## Pseudomonas aeruginosa PA1789 – UspA domain-containing protein

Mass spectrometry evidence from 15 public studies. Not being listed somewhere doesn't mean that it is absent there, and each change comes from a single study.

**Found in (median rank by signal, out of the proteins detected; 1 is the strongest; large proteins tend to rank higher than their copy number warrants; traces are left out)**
* cultured cells (Pseudomonas aeruginosa with Pseudomonas phage WCHPA-P1) | no. 360 of 3400 (1 study)
* cultured cells | no. 450 of 2800 (11 studies, middle half 280 to 890)
* cultured cells (Pseudomonas aeruginosa with Pseudomonas phage phiKZ) | no. 1000 of 3000 (2 studies, 960 to 1100)
* intracellular in epithelial cells (Pseudomonas aeruginosa with Homo sapiens) | no. 1300 of 4200 (1 study)

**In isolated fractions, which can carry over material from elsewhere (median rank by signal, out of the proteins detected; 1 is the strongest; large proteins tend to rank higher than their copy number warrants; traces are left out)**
* cultured cells, cell surface | no. 270 of 930 (1 study)
* cultured cells, soluble fraction | no. 670 of 2200 (1 study)

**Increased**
* hydrogen peroxide (2 h) vs untreated 2 h control [Pseudomonas aeruginosa clinical isolate LESB58 grown in cation-adjusted Mueller-Hinton broth]: 2.1-fold (n=4)

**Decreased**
* carbenicillin (4 h) vs untreated 4 h control [Pseudomonas aeruginosa clinical isolate LESB58 grown in cation-adjusted Mueller-Hinton broth]: 2.3-fold (n=4)